# Os04g0661300 (OSJNBa0015K02.19 protein), Oryza sativa [B9FCY9]

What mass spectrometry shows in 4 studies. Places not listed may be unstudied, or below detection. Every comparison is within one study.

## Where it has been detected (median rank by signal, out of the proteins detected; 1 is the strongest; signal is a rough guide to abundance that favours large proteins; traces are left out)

seed [no. 780 of 6000 (1 study)]
shoot (Oryza sativa with Rhizoctonia solani) [no. 1300 of 4300 (1 study)]
shoot [no. 1600 of 4300 (1 study)]
leaf [no. 2200 of 7500 (3 studies, 1800 to 2800)]

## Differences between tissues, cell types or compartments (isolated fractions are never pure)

seed vs leaf [Oryza sativa]: 3.4-fold higher (n=3)